# Proteins of the chloroform-methanol-like fraction of mature kernels of durum wheat cultivar Simeto

Flour from mature kernels of Simeto, a modern improved durum wheat (Triticum durum) widely grown in Italy, was extracted with a cold salt buffer. Methanol then precipitated the metabolic proteins, and the proteins left in solution were recovered with acetone as the CM-like fraction. The fraction is named after the classical chloroform-methanol-soluble 'CM proteins', the alpha-amylase/trypsin inhibitors, which are major wheat allergens. Proteins were matched against reviewed sequences from bread wheat and related cereals, so names refer to the closest catalogued homolog.

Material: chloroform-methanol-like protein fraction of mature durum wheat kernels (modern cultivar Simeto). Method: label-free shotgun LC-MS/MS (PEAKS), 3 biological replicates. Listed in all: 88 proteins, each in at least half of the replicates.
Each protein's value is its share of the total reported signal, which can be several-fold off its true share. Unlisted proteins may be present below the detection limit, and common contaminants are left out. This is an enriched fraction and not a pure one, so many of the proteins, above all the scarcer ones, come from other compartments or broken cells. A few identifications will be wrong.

Rank,Gene or accession,Protein id,Protein name,Matched species,Share (%),Detected in
1,P16851,P16851,Alpha-amylase/trypsin inhibitor CM2,Triticum durum,27,3/3
2,P17314,P17314,Alpha-amylase/trypsin inhibitor CM3,Triticum durum,10,3/3
3,D2KFH1,D2KFH1,Avenin-like a4,Triticum durum,9.6,3/3
4,P82900,P82900,Non-specific lipid-transfer protein 2G,Triticum durum,6.8,2/3
5,P24296,P24296,Non-specific lipid-transfer protein,Triticum durum,6.3,3/3
6,P01084,P01084,Alpha-amylase inhibitor 0.53,Triticum durum,6.3,3/3
7,P16159,P16159,Alpha-amylase/trypsin inhibitor CM16,Triticum durum,5.1,3/3
8,P06659,P06659,Gamma-gliadin B,Triticum durum,3.9,3/3
9,Q43691,Q43691,Trypsin/alpha-amylase inhibitor CMX2,Triticum durum,2.4,3/3
10,P04725,P04725,Alpha/beta-gliadin A-V,Triticum durum,2.3,3/3
11,P16347,P16347,Endogenous alpha-amylase/subtilisin inhibitor,Triticum durum,2.3,3/3
12,P10386,P10386,"Glutenin, low molecular weight subunit 1D1",Triticum durum,2.1,3/3
13,P04727,P04727,Alpha/beta-gliadin clone PW8142,Triticum durum,1.9,3/3
14,AVNLB,Q2A783,Avenin-like b1,Triticum durum,1.8,3/3
15,TTHV,Q05806,Type-5 thionin,Triticum durum,1.1,3/3
16,P08453,P08453,Gamma-gliadin,Triticum durum,1.1,3/3
17,THI1.3,P01543,Purothionin A-1,Triticum durum,1,3/3
18,SODCC2,P28757,Superoxide dismutase [Cu-Zn] 2,Oryza sativa,1,2/3
19,P16315,P16315,"Glutenin, low molecular weight subunit PTDUCD1",Triticum durum,0.87,3/3
20,P84971,P84971,Defensin Tk-AMP-D4,Triticum durum,0.81,3/3
21,O64394,O64394,Thioredoxin H-type,Triticum durum,0.59,3/3
22,THI1.1,P01544,Alpha-1-purothionin,Triticum durum,0.5,2/3
23,P26913,P26913,Probable non-specific lipid-transfer protein,Triticum durum,0.49,3/3
24,IHA-B1-2,P10846,Alpha-amylase inhibitor WDAI-3,Triticum durum,0.46,2/3
25,P20159,P20159,Defensin-like protein 2,Triticum durum,0.38,3/3
26,P82901,P82901,Non-specific lipid-transfer protein 2P,Triticum durum,0.37,3/3
27,P0CZ08,P0CZ08,Avenin-like a3,Triticum durum,0.36,3/3
28,P0CZ07,P0CZ07,Avenin-like a2,Triticum durum,0.36,3/3
29,P21292,P21292,Gamma-gliadin,Triticum durum,0.28,3/3
30,P84964,P84964,Defensin Tm-AMP-D1.2,Triticum durum,0.26,3/3
31,LTP3,Q84N29,Probable non-specific lipid-transfer protein 3,Triticum durum,0.25,3/3
32,P10385,P10385,"Glutenin, low molecular weight subunit",Triticum durum,0.25,3/3
33,BMY1,P82993,Beta-amylase,Hordeum vulgare,0.21,2/3
34,P20158,P20158,Defensin-like protein 1,Triticum durum,0.2,3/3
35,P84965,P84965,Defensin Tk-AMP-D1.1,Triticum durum,0.12,3/3
36,RUB1,P0C030,Ubiquitin-NEDD8-like protein RUB1,Oryza sativa,0.12,3/3
37,P01085,P01085,Alpha-amylase inhibitor 0.19,Triticum durum,0.11,3/3
38,B19.1A,Q05190,Late embryogenesis abundant protein B19.1A,Hordeum vulgare,0.083,3/3
39,Q9ST57,Q9ST57,Serpin-Z2A,Triticum durum,0.082,2/3
40,PER1,Q6W8Q2,1-Cys peroxiredoxin PER1,Triticum durum,0.074,2/3
41,DHAR1,Q65XA0,"Probable glutathione S-transferase DHAR1, cytosolic",Oryza sativa,0.067,3/3
42,SODCP,P93407,"Superoxide dismutase [Cu-Zn], chloroplastic",Oryza sativa,0.064,3/3
43,P09863,P09863,Bowman-Birk type proteinase inhibitor I-2B,Triticum durum,0.062,2/3
44,P30569,P30569,EC protein I/II,Triticum durum,0.059,2/3
45,IMA1,P01083,Alpha-amylase inhibitor 0.28,Triticum durum,0.056,3/3
46,P04724,P04724,Alpha/beta-gliadin A-IV,Triticum durum,0.056,3/3
47,HSP70,P11143,Heat shock 70 kDa protein,Zea mays,0.055,2/3
48,P0CZ10,P0CZ10,Avenin-like a6,Triticum durum,0.053,2/3
49,OLE18,P21641,Oleosin Zm-II,Zea mays,0.052,2/3
50,RIP30A,P04399,Protein synthesis inhibitor II,Hordeum vulgare,0.047,2/3
51,GAPC,P26517,"Glyceraldehyde-3-phosphate dehydrogenase 1, cytosolic",Hordeum vulgare,0.042,2/3
52,P0CZ11,P0CZ11,Avenin-like a7,Triticum durum,0.04,3/3
53,PDI,P52589,Protein disulfide-isomerase,Triticum durum,0.039,3/3
54,P12783,P12783,"Phosphoglycerate kinase, cytosolic",Triticum durum,0.036,2/3
55,BMY1,P30271,Beta-amylase,Secale cereale,0.036,2/3
56,P23951,P23951,26 kDa endochitinase 2,Hordeum vulgare,0.035,2/3
57,RPS12,Q9XHS0,Small ribosomal subunit protein eS12,Hordeum vulgare,0.03,2/3
58,B19.1B,P46532,Late embryogenesis abundant protein B19.1B,Hordeum vulgare,0.029,2/3
59,BMY1,P93594,Beta-amylase Tri a 17,Triticum durum,0.029,2/3
60,ICY,Q9LEI7,Cysteine proteinase inhibitor,Hordeum vulgare,0.028,3/3
61,P82977,P82977,Subtilisin-chymotrypsin inhibitor WSCI,Triticum durum,0.027,3/3
62,P23901,P23901,Aldose reductase,Hordeum vulgare,0.026,2/3
63,ENO1,Q42971,Enolase,Oryza sativa,0.026,3/3
64,Os01g0760600,P37833,"Aspartate aminotransferase, cytoplasmic",Oryza sativa,0.022,2/3
65,PEP4,P51059,Phosphoenolpyruvate carboxylase 2,Zea mays,0.018,3/3
66,GLYI-11,Q948T6,Lactoylglutathione lyase,Oryza sativa,0.018,2/3
67,rscc,Q9FRV0,Basic endochitinase C,Secale cereale,0.018,2/3
68,P62785,P62785,Histone H4 variant TH011,Triticum durum,0.017,2/3
69,NFYC6,Q9XE33,Nuclear transcription factor Y subunit C-6,Oryza sativa,0.017,3/3
70,OsI_13867,B8AL97,Cupincin,Oryza sativa,0.016,2/3
71,Os01g0270100,Q0JNR2,Cysteine proteinase inhibitor 12,Oryza sativa,0.013,3/3
72,EM,P04568,Em protein,Triticum durum,0.011,3/3
73,FBA2,Q10A30,"Fructose-bisphosphate aldolase 2, cytoplasmic",Oryza sativa,0.011,2/3
74,ADK-B,Q08480,Adenylate kinase 4,Oryza sativa,0.0099,2/3
75,P93692,P93692,Serpin-Z2B,Triticum durum,0.0099,2/3
76,hsp16.9A,P12810,16.9 kDa class I heat shock protein 1,Triticum durum,0.0094,2/3
77,WZCI,Q41593,Serpin-Z1A,Triticum durum,0.0067,2/3
78,ENO2,P42895,Enolase 2,Zea mays,0.0065,2/3
79,PDI,P80284,Protein disulfide-isomerase,Hordeum vulgare,0.0061,2/3
80,Os10g0478200,Q7XDC8,"Malate dehydrogenase, cytoplasmic",Oryza sativa,0.0059,3/3
81,ADK-A,Q08479,Adenylate kinase 3,Oryza sativa,0.0053,2/3
82,ACL1.3,P15543,"Acyl carrier protein 3, chloroplastic",Hordeum vulgare,0.0039,2/3
83,ATPB,Q01859,"ATP synthase subunit beta, mitochondrial",Oryza sativa,0.0025,2/3
84,NDKR,Q07661,Nucleoside diphosphate kinase 1,Oryza sativa,0.0024,2/3
85,XYLA,Q40082,Xylose isomerase,Hordeum vulgare,0.0024,2/3
86,P05390,P05390,Large ribosomal subunit protein P2,Triticum durum,0.0023,2/3
87,Q08062,Q08062,"Malate dehydrogenase, cytoplasmic",Zea mays,0.0019,2/3
88,Q43772,Q43772,UTP--glucose-1-phosphate uridylyltransferase,Hordeum vulgare,0.0018,2/3

The top of the list is dominated by alpha-amylase/trypsin inhibitor family members (CM2, CM3, CM16, the 0.53 monomer and CMX2) and non-specific lipid-transfer proteins, with avenin-like a4 in third place. These are small, cysteine-rich seed proteins and several are known food allergens. Avenin-like proteins, gliadins, low-molecular-weight glutenins, thionins and defensins also rank high, which shows that some prolamins and other small defence proteins partition into this fraction.